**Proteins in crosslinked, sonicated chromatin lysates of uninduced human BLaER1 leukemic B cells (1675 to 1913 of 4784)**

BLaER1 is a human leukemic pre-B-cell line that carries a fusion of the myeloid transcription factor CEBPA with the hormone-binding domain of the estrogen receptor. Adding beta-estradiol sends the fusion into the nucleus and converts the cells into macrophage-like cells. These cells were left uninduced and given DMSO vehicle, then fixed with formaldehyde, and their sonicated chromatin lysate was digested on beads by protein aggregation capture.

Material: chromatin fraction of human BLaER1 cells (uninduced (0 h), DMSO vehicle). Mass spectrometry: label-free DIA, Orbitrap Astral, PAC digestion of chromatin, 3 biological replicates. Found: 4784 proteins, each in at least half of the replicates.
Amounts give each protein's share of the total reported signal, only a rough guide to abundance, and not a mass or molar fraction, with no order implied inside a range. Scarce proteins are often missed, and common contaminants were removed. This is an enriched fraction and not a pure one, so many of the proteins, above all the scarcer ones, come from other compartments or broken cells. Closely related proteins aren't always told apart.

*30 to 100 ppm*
Adenosine kinase (ADK)	annotated in: nucleus and cytoplasm
Brefeldin A-inhibited guanine nucleotide-exchange protein 1 (ARFGEF1)	annotated in: cytoplasm and perinuclear region
B-cell CLL/lymphoma 7 protein family member A (BCL7A)
Protein CIP2A (CIP2A)	annotated in: cytoplasm and chromosome
Casein kinase II subunit beta (CSNK2B)	annotated in: nucleus
DAZ-associated protein 1 (DAZAP1)	annotated in: cytoplasm and nucleus
Exosome complex component RRP43 (EXOSC8)	annotated in: cytoplasm and nucleus
GDP-mannose 4,6 dehydratase (GMDS)
Golgin subfamily B member 1 (GOLGB1)	annotated in: Golgi
Ragulator complex protein LAMTOR3 (LAMTOR3)	annotated in: late endosome membrane
Ragulator complex protein LAMTOR4 (LAMTOR4)	annotated in: lysosome
Galectin-9 (LGALS9)	annotated in: cytoplasm and nucleus
Large ribosomal subunit protein bL27m (MRPL27)	annotated in: mitochondrion
Large ribosomal subunit protein uL3m (MRPL3)	annotated in: mitochondrion
NADH dehydrogenase [ubiquinone] 1 beta subcomplex subunit 11, mitochondrial (NDUFB11)	annotated in: mitochondrion
NSFL1 cofactor p47 (NSFL1C)	annotated in: nucleus and Golgi
Nuclear pore glycoprotein p62 (NUP62)	annotated in: nucleus and nuclear pore complex
OCIA domain-containing protein 1 (OCIAD1)	annotated in: endosome
2-oxoglutarate dehydrogenase complex component E1 (OGDH)	annotated in: mitochondrion and nucleus
Poly(A)-specific ribonuclease PARN (PARN)	annotated in: nucleus and cytoplasm
Serine/threonine-protein kinase N1 (PKN1)	annotated in: cytoplasm and nucleus
Mitochondrial-processing peptidase subunit beta (PMPCB)	annotated in: mitochondrion
DNA-directed RNA polymerase I subunit RPA43 (POLR1F)	annotated in: nucleus and nucleolus
Peptidyl-prolyl cis-trans isomerase E (PPIE)	annotated in: nucleus
Serine/threonine-protein phosphatase 2B catalytic subunit gamma isoform (PPP3CC)	annotated in: mitochondrion
Tyrosine-protein phosphatase non-receptor type 11 (PTPN11)	annotated in: cytoplasm and nucleus
Rab GTPase-binding effector protein 1 (RABEP1)	annotated in: cytoplasm and early endosome
Ribonucleoprotein PTB-binding 1 (RAVER1)	annotated in: nucleus and cytoplasm
Neutral amino acid transporter B(0) (SLC1A5)	annotated in: cell membrane and melanosome
Serine/threonine-protein kinase 10 (STK10)	annotated in: cell membrane
EKC/KEOPS complex subunit TP53RK (TP53RK)	annotated in: cytoplasm and nucleus
Uridine 5'-monophosphate synthase (UMPS)
WD repeat-containing protein 18 (WDR18)	annotated in: nucleus and nucleolus
Zinc finger protein ZPR1 (ZPR1)	annotated in: nucleus and nucleolus

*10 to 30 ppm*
Protein AATF (AATF)	annotated in: nucleus and nucleolus
ATP-binding cassette sub-family F member 3 (ABCF3)
Costars family protein ABRACL (ABRACL)
Acyl-coenzyme A thioesterase 13 (ACOT13)	annotated in: cytoplasm and cytosol
Fatty acid CoA ligase Acsl3 (ACSL3)	annotated in: mitochondrion and peroxisome
Beta-adducin (ADD2)	annotated in: cytoplasm and cytoskeleton
Adenylate kinase 4, mitochondrial (AK4)	annotated in: mitochondrion
Adenylate kinase isoenzyme 6 (AK6)	annotated in: cytoplasm and nucleus
A-kinase anchor protein 17A (AKAP17A)	annotated in: nucleus
Ankyrin repeat and KH domain-containing protein 1 (ANKHD1)	annotated in: cytoplasm
AP-3 complex subunit delta-1 (AP3D1)	annotated in: cytoplasm and Golgi
AP-3 complex subunit mu-1 (AP3M1)	annotated in: Golgi and cytoplasmic vesicle membrane
DNA dC->dU-editing enzyme APOBEC-3F (APOBEC3F)	annotated in: cytoplasm and p-body
cAMP-regulated phosphoprotein 19 (ARPP19)	annotated in: cytoplasm
Histone chaperone ASF1A (ASF1A)	annotated in: nucleus and chromosome
Atlastin-3 (ATL3)	annotated in: endoplasmic reticulum
Bromodomain adjacent to zinc finger domain protein 1A (BAZ1A)	annotated in: nucleus
Bromodomain adjacent to zinc finger domain protein 2A (BAZ2A)	annotated in: nucleus and nucleolus
Branched-chain-amino-acid aminotransferase, mitochondrial (BCAT2)	annotated in: mitochondrion
Dehydrogenase/reductase SDR family member 6 (BDH2)	annotated in: cytoplasm
3'(2'),5'-bisphosphate nucleotidase 1 (BPNT1)
Splicing factor C9orf78 (C9orf78)	annotated in: nucleus and chromosome
E3 ubiquitin-protein ligase CBL (CBL)	annotated in: cytoplasm and cell membrane
Cystathionine beta-synthase (CBS)	annotated in: cytoplasm and nucleus
Coiled-coil domain-containing protein 12 (CCDC12)
Coiled-coil domain-containing protein 25 (CCDC25)	annotated in: cell membrane and endomembrane system
Coiled-coil domain-containing protein 6 (CCDC6)	annotated in: cytoplasm and cytoskeleton
Vacuolar fusion protein CCZ1 homolog B (CCZ1B/CCZ1)	annotated in: lysosome
Parafibromin (CDC73)	annotated in: nucleus
Cyclin-dependent kinase 9 (CDK9)	annotated in: nucleus and cytoplasm
CDKN2A-interacting protein (CDKN2AIP)	annotated in: nucleus and nucleoplasm
CUGBP Elav-like family member 1 (CELF1)	annotated in: nucleus and cytoplasm
Cilia- and flagella-associated protein 20 (CFAP20)	annotated in: nucleus and cytoplasm
Probable cytosolic iron-sulfur protein assembly protein CIAO1 (CIAO1)	annotated in: cytoplasm
CCR4-NOT transcription complex subunit 9 (CNOT9)	annotated in: nucleus and cytoplasm
Conserved oligomeric Golgi complex subunit 6 (COG6)	annotated in: Golgi
Procollagen galactosyltransferase 1 (COLGALT1)	annotated in: endoplasmic reticulum
Coatomer subunit gamma-2 (COPG2)	annotated in: cytoplasm and cytosol
COP9 signalosome complex subunit 3 (COPS3)	annotated in: cytoplasm and nucleus
Cullin-2 (CUL2)	annotated in: nucleus
Cytoplasmic FMR1-interacting protein 1 (CYFIP1)	annotated in: cytoplasm and perinuclear region
DDB1- and CUL4-associated factor 16 (DCAF16)	annotated in: nucleus
Cytoplasmic dynein 1 intermediate chain 2 (DYNC1I2)	annotated in: cytoplasm and cytoskeleton
Probable rRNA-processing protein EBP2 (EBNA1BP2)	annotated in: nucleus and nucleolus
EH domain-containing protein 4 (EHD4)	annotated in: early endosome membrane and recycling endosome membrane
Translation initiation factor eIF2B subunit beta (EIF2B2)	annotated in: cytoplasm and cytosol
Translation initiation factor eIF2B subunit gamma (EIF2B3)	annotated in: cytoplasm and cytosol
Translation initiation factor eIF2B subunit delta (EIF2B4)	annotated in: cytoplasm and cytosol
Alpha-endosulfine (ENSA)	annotated in: cytoplasm
Exosome complex component CSL4 (EXOSC1)	annotated in: nucleus and nucleolus
Fanconi anemia group I protein (FANCI)	annotated in: nucleus and cytoplasm
Squalene synthase (FDFT1)	annotated in: endoplasmic reticulum
Peptidyl-prolyl cis-trans isomerase FKBP11 (FKBP11)	annotated in: membrane
Peptidyl-prolyl cis-trans isomerase FKBP2 (FKBP2)	annotated in: endoplasmic reticulum
Flotillin-2 (FLOT2)	annotated in: cell membrane and membrane
GTPase-activating protein and VPS9 domain-containing protein 1 (GAPVD1)	annotated in: membrane and endosome
Transcriptional repressor p66-alpha (GATAD2A)	annotated in: nucleus and chromosome
Transcriptional repressor p66-beta (GATAD2B)	annotated in: nucleus and chromosome
GRIP and coiled-coil domain-containing protein 1 (GCC1)	annotated in: cytoplasm and Golgi
ADP-ribosylation factor-binding protein GGA3 (GGA3)	annotated in: Golgi and endosome membrane
Cytokine-like nuclear factor N-PAC (GLYR1)	annotated in: nucleus and chromosome
Guanine nucleotide-binding protein G(I)/G(S)/G(T) subunit beta-2 (GNB2)	annotated in: cytoplasm and perinuclear region
Aspartate aminotransferase, cytoplasmic (GOT1)	annotated in: cytoplasm
Phospholipid hydroperoxide glutathione peroxidase GPX4 (GPX4)	annotated in: mitochondrion and cytoplasm
Histone acetyltransferase type B catalytic subunit (HAT1)	annotated in: nucleus and mitochondrion
Histone deacetylase 1 (HDAC1)	annotated in: nucleus
Hepatoma-derived growth factor-related protein 2 (HDGFL2)	annotated in: nucleus and cytoplasm
3-hydroxyisobutyrate dehydrogenase, mitochondrial (HIBADH)	annotated in: mitochondrion
HLA class I histocompatibility antigen, B alpha chain (HLA-B)	annotated in: cell membrane and endoplasmic reticulum
HLA class II histocompatibility antigen, DR alpha chain (HLA-DRA)	annotated in: cell membrane and endoplasmic reticulum
Porphobilinogen deaminase (HMBS)	annotated in: cytoplasm and cytosol
High mobility group protein 20A (HMG20A)	annotated in: nucleus
Non-histone chromosomal protein HMG-14 (HMGN1)	annotated in: nucleus and cytoplasm
Heterogeneous nuclear ribonucleoprotein L-like (HNRNPLL)
Hippocalcin-like protein 1 (HPCAL1)	annotated in: membrane
Histone PARylation factor 1 (HPF1)	annotated in: chromosome and nucleus
Very-long-chain 3-oxoacyl-CoA reductase (HSD17B12)	annotated in: endoplasmic reticulum
Isocitrate dehydrogenase [NAD] subunit beta, mitochondrial (IDH3B)	annotated in: mitochondrion
Immunoglobulin-binding protein 1 (IGBP1)	annotated in: cytoplasm
Cation-independent mannose-6-phosphate receptor (IGF2R)	annotated in: Golgi and endosome membrane
Inositol monophosphatase 1 (IMPA1)	annotated in: cytoplasm
Phosphatidylinositol 3,4,5-trisphosphate 5-phosphatase 2 (INPPL1)	annotated in: cytoplasm and cytosol
Integrator complex subunit 3 (INTS3)	annotated in: nucleus and cytoplasm
Junction plakoglobin (JUP)	annotated in: cell junction and adherens junction
Lysine-specific demethylase 2A (KDM2A)	annotated in: nucleus and nucleoplasm
Kelch-like ECH-associated protein 1 (KEAP1)	annotated in: cytoplasm and nucleus
Kinesin light chain 1 (KLC1)	annotated in: cell projection and growth cone
Lymphocyte cytosolic protein 2 (LCP2)	annotated in: cytoplasm
Galectin-3-binding protein (LGALS3BP)	annotated in: secreted and extracellular space
DNA ligase 3 (LIG3)	annotated in: mitochondrion and nucleus
Protein lin-7 homolog C (LIN7C)	annotated in: cell membrane and basolateral cell membrane
Leucine-rich repeat-containing protein 40 (LRRC40)
Dual specificity mitogen-activated protein kinase kinase 1 (MAP2K1)	annotated in: cytoplasm and cytoskeleton
Protein max (MAX)	annotated in: nucleus and cell projection
Acyl-coenzyme A thioesterase MBLAC2 (MBLAC2)	annotated in: endoplasmic reticulum and cell membrane
Muscleblind-like protein 1 (MBNL1)	annotated in: nucleus and cytoplasm
Protein MEMO1 (MEMO1)
LRP chaperone MESD (MESD)	annotated in: endoplasmic reticulum
Microfibrillar-associated protein 1 (MFAP1)	annotated in: nucleus
E3 ubiquitin-protein ligase makorin-2 (MKRN2)	annotated in: cytoplasm and nucleus
Malectin (MLEC)	annotated in: endoplasmic reticulum
Mortality factor 4-like protein 1 (MORF4L1)	annotated in: nucleus
DNA-3-methyladenine glycosylase (MPG)	annotated in: cytoplasm and mitochondrion
Large ribosomal subunit protein bL28m (MRPL28)	annotated in: mitochondrion
Large ribosomal subunit protein mL63 (MRPL57)	annotated in: mitochondrion
Small ribosomal subunit protein uS10m (MRPS10)	annotated in: mitochondrion
Small ribosomal subunit protein bS16m (MRPS16)	annotated in: mitochondrion
Small ribosomal subunit protein mS27 (MRPS27)	annotated in: cytoplasm and mitochondrion
Small ribosomal subunit protein mS31 (MRPS31)	annotated in: mitochondrion
Myb-binding protein 1A (MYBBP1A)	annotated in: cytoplasm and nucleus
Alpha-soluble NSF attachment protein (NAPA)	annotated in: cell membrane
Nck-associated protein 1-like (NCKAP1L)	annotated in: cell membrane and cytoplasm
NADH dehydrogenase [ubiquinone] 1 alpha subcomplex subunit 9, mitochondrial (NDUFA9)	annotated in: mitochondrion
NADH dehydrogenase [ubiquinone] iron-sulfur protein 6, mitochondrial (NDUFS6)	annotated in: mitochondrion
Omega-amidase NIT2 (NIT2)	annotated in: cytoplasm
Neurolysin, mitochondrial (NLN)	annotated in: mitochondrion and cytoplasm
Nitric oxide synthase-interacting protein (NOSIP)	annotated in: cytoplasm and nucleus
Vesicle-fusing ATPase (NSF)	annotated in: cytoplasm
Nuclear pore complex protein Nup155 (NUP155)	annotated in: nucleus and nuclear pore complex
Nuclear pore complex protein Nup160 (NUP160)	annotated in: nucleus and nuclear pore complex
Nucleoporin p54 (NUP54)	annotated in: nucleus and nuclear pore complex
Protein PAXX (PAXX)	annotated in: nucleus and chromosome
2',5'-phosphodiesterase 12 (PDE12)	annotated in: mitochondrion
PDZ and LIM domain protein 7 (PDLIM7)	annotated in: cytoplasm and cytoskeleton
Xaa-Pro dipeptidase (PEPD)
Phospholipase A-2-activating protein (PLAA)	annotated in: nucleus and cytoplasm
Pleiotropic regulator 1 (PLRG1)	annotated in: nucleus
Plexin-B2 (PLXNB2)	annotated in: cell membrane
Mitochondrial-processing peptidase subunit alpha (PMPCA)	annotated in: mitochondrion
Pogo transposable element with ZNF domain (POGZ)	annotated in: nucleus and chromosome
Polymerase delta-interacting protein 2 (POLDIP2)	annotated in: mitochondrion and nucleus
DNA-directed RNA polymerase II subunit RPB1 (POLR2A)	annotated in: nucleus and cytoplasm
DNA-directed RNA polymerases I, II, and III subunit RPABC1 (POLR2E)	annotated in: nucleus and nucleolus
DNA-directed RNA polymerases I, II, and III subunit RPABC2 (POLR2F)	annotated in: nucleus and nucleolus
Ribonucleases P/MRP protein subunit POP1 (POP1)	annotated in: nucleus and nucleolus
Protein phosphatase 1 regulatory subunit 7 (PPP1R7)	annotated in: nucleus
Serine/threonine-protein phosphatase 2B catalytic subunit beta isoform (PPP3CB)	annotated in: cytoplasm
Serine/threonine-protein phosphatase 4 catalytic subunit (PPP4C)	annotated in: cytoplasm and nucleus
Serine/threonine-protein phosphatase 4 regulatory subunit 3A (PPP4R3A)	annotated in: cytoplasm and cytoskeleton
DNA primase small subunit (PRIM1)
cAMP-dependent protein kinase type I-alpha regulatory subunit (PRKAR1A)	annotated in: cell membrane
U4/U6 small nuclear ribonucleoprotein Prp3 (PRPF3)	annotated in: nucleus
Phosphoribosyl pyrophosphate synthase-associated protein 2 (PRPSAP2)
PSME3-interacting protein (PSME3IP1)	annotated in: nucleus
Prostaglandin E synthase 3 (PTGES3)	annotated in: cytoplasm
Pseudouridylate synthase 7 homolog (PUS7)	annotated in: nucleus
Apoptosis-associated speck-like protein containing a CARD (PYCARD)	annotated in: cytoplasm and inflammasome
Ras-related protein Rab-18 (RAB18)	annotated in: endoplasmic reticulum and Golgi
Ras-related protein Rab-8B (RAB8B)	annotated in: cell membrane and cytoplasmic vesicle
Geranylgeranyl transferase type-2 subunit beta (RABGGTB)
UV excision repair protein RAD23 homolog A (RAD23A)	annotated in: nucleus
mRNA export factor RAE1 (RAE1)	annotated in: cytoplasm and nucleus
Ras-related protein Ral-A (RALA)	annotated in: cell membrane and cleavage furrow
Replication factor C subunit 3 (RFC3)	annotated in: nucleus
Telomere-associated protein RIF1 (RIF1)	annotated in: nucleus and chromosome
E3 ubiquitin-protein ligase RING2 (RNF2)	annotated in: nucleus and cytoplasm
E3 ubiquitin-protein ligase BRE1A (RNF20)	annotated in: nucleus
E3 ubiquitin-protein ligase RNF213 (RNF213)	annotated in: cytoplasm and cytosol
Ribosomal protein uL30-like (RPL7L1)
Regulation of nuclear pre-mRNA domain-containing protein 1A (RPRD1A)	annotated in: nucleus
RNA polymerase-associated protein RTF1 homolog (RTF1)	annotated in: nucleus and nucleoplasm
RWD domain-containing protein 1 (RWDD1)
Ribosome maturation protein SBDS (SBDS)	annotated in: cytoplasm and nucleus
Protein strawberry notch homolog 1 (SBNO1)	annotated in: nucleus
Protein transport protein Sec23B (SEC23B)	annotated in: cytoplasmic vesicle and copii-coated vesicle membrane
Protein transport protein Sec24C (SEC24C)	annotated in: cytoplasmic vesicle and copii-coated vesicle membrane
Mitochondrial 2-oxoglutarate/malate carrier protein (SLC25A11)	annotated in: mitochondrion
Metal cation symporter ZIP14 (SLC39A14)	annotated in: cell membrane and apical cell membrane
Stromal membrane-associated protein 1 (SMAP1)	annotated in: cell membrane
Spectrin beta chain, non-erythrocytic 2 (SPTBN2)	annotated in: cytoplasm and cytoskeleton
Signal recognition particle receptor subunit alpha (SRPRA)	annotated in: endoplasmic reticulum
Double-stranded RNA-binding protein Staufen homolog 1 (STAU1)	annotated in: cytoplasm and rough endoplasmic reticulum
Serine/threonine-protein kinase 4 (STK4)	annotated in: cytoplasm and nucleus
SUN domain-containing protein 2 (SUN2)	annotated in: nucleus and endosome membrane
Transcription elongation factor SPT6 (SUPT6H)	annotated in: nucleus
Telomere length regulation protein TEL2 homolog (TELO2)	annotated in: cytoplasm and membrane
Protein THEM6 (THEM6)	annotated in: secreted
THO complex subunit 1 (THOC1)	annotated in: nucleus and nucleoplasm
THO complex subunit 2 (THOC2)	annotated in: nucleus and cytoplasm
Transducin-like enhancer protein 4 (TLE4)	annotated in: nucleus
Transmembrane emp24 domain-containing protein 5 (TMED5)	annotated in: endoplasmic reticulum and Golgi
Transportin-3 (TNPO3)	annotated in: nucleus and cytoplasm
Targeting protein for Xklp2 (TPX2)	annotated in: nucleus and cytoplasm
E3 ubiquitin-protein ligase TRIM33 (TRIM33)	annotated in: nucleus
Pachytene checkpoint protein 2 homolog (TRIP13)
tRNA (guanine(26)-N(2))-dimethyltransferase (TRMT1)	annotated in: mitochondrion and nucleus
Elongation factor Ts, mitochondrial (TSFM)	annotated in: mitochondrion
Translin-associated protein X (TSNAX)	annotated in: cytoplasm and perinuclear region
Terminal uridylyltransferase 4 (TUT4)	annotated in: nucleus and cytoplasm
Thymidylate synthase (TYMS)	annotated in: nucleus and cytoplasm
Ubiquitin-like modifier-activating enzyme 6 (UBA6)
E3 ubiquitin-protein ligase UBR4 (UBR4)	annotated in: cytoplasm and cytoskeleton
UDP-glucose 6-dehydrogenase (UGDH)
Ubiquitin carboxyl-terminal hydrolase 15 (USP15)	annotated in: cytoplasm and nucleus
Protein UXT (UXT)	annotated in: cytoplasm and nucleus
Actin nucleation-promoting factor WAS (WAS)	annotated in: cytoplasm and cytoskeleton
Ribosome biogenesis protein WDR12 (WDR12)	annotated in: nucleus and nucleolus
DNA repair protein XRCC1 (XRCC1)	annotated in: nucleus and chromosome
Tyrosine--tRNA ligase, mitochondrial (YARS2)	annotated in: mitochondrion
Synaptobrevin homolog YKT6 (YKT6)	annotated in: cytoplasm and cytosol
Transcriptional repressor protein YY1 (YY1)	annotated in: nucleus
Zinc finger CCCH domain-containing protein 11A (ZC3H11A)	annotated in: nucleus
Zinc finger E-box-binding homeobox 2 (ZEB2)	annotated in: nucleus and chromosome
Zinc finger RNA-binding protein (ZFR)	annotated in: nucleus and cytoplasm
E3 ubiquitin-protein ligase ZNF598 (ZNF598)	annotated in: cytoplasm and cytosol